== Abietic acid ==

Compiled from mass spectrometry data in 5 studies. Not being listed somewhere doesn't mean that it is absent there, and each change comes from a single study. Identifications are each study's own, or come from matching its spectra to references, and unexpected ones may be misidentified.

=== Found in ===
* jejunum lumen (Homo sapiens); 1 study
* blood plasma (Homo sapiens); 1 study
* cecal contents (Mus musculus with Clostridium sporogenes); 1 study
* feces (Mus musculus with Clostridium sporogenes); 1 study
* blood serum (Mus musculus); 1 study
* urine (Mus musculus); 1 study
* cultured cells (Trypanosoma brucei brucei); 1 study
* small intestine lumen (microbial community with Homo sapiens); 1 study
* stool (microbial community with Homo sapiens); 1 study

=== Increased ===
* cultured bloodstream-form Trypanosoma brucei brucei strain 427 cells; MIPS15 (1 µM, 5 h) vs DMSO: 1.6x (n=4)